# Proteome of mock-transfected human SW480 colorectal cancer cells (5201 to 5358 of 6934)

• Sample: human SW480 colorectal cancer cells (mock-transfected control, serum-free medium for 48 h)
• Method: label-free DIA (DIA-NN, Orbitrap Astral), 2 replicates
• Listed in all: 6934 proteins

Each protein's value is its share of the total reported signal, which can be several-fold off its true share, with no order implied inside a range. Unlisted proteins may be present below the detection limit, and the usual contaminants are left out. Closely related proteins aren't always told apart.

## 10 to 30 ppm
• AAK1
• ABCB10
• ABCC3
• ABCD4
• AEBP2
• AFTPH
• AKAP10
• ALDH1L2
• ALS2
• ANAPC2
• AP5B1
• ARFGEF2
• ARHGAP18
• ARHGAP32
• ATAD5
• ATP13A3
• ATP2C1
• BAP1
• BARD1
• C1GALT1C1
• CACTIN
• CALCOCO2
• CAMLG
• CAMSAP2
• CBX4
• CBX6
• CCDC174
• CCDC186
• CCDC85C
• CDC6
• CDC7
• CHAF1A
• CIC
• CLK1
• COLGALT2
• COX17
• CROT
• CTDSPL
• CTDSPL2
• CYBC1
• DDT
• DENND6A
• DONSON
• DPY19L1
• DTNBP1
• EP400
• EPHA1
• EPM2AIP1
• EPS8
• F8A1
• FADS3
• FAM111A
• FAM185A
• FBLN1
• FBXO17
• FCHO2
• GBP1
• GDPD1
• GMIP
• GMPR
• GPAT4
• GRAMD4
• HEATR5B
• HPGD
• HTT
• INPP5F
• ITPR2
• IVNS1ABP
• JMY
• KAT7
• KDM2B
• LAMA3
• LAMC2
• LMBR1
• LRRC1
• LRRC8E
• LSM2
• MAPK8
• MASTL
• MECP2
• MGAT4B
• MGRN1
• MICU2
• MTERF4
• MTG2
• MTMR14
• MYCBP
• NCK2
• NCOA7
• NKD1
• NME7
• NOTCH1
• OPLAH
• OSBPL6
• PARP12
• PAXX
• PCNT
• PFKFB3
• PICK1
• PIK3AP1
• PIK3CA
• PLEKHA2
• POT1
• PRKAA2
• PRR11
• PTP4A2
• RAF1
• RBCK1
• RETREG3
• RNASEH1
• RPS6KB2
• RSAD1
• SDK1
• SELENOS
• SHOC2
• SHROOM3
• SIK2
• SIRT2
• SKA3
• SLC12A9
• SLC20A2
• SLC39A14
• SLC44A2
• SLC67A1
• SMC6
• SNAP23
• SPAG1
• SUPT4H1
• TANGO6
• TAOK3
• TBPL1
• TDRD3
• TGFBR1
• THAP11
• THEM4
• TMEM237
• TNC
• TOX4
• TRIM21
• TRIO
• TSC22D2
• TTC21B
• TTC33
• TUT1
• TXNIP
• UBIAD1
• UBN1
• UCHL3
• UNC93B1
• UQCRH
• USP25
• VARS2
• VMA21
• XXYLT1
• ZBTB1
• ZC3H7B
• ZNF24
• ZNF574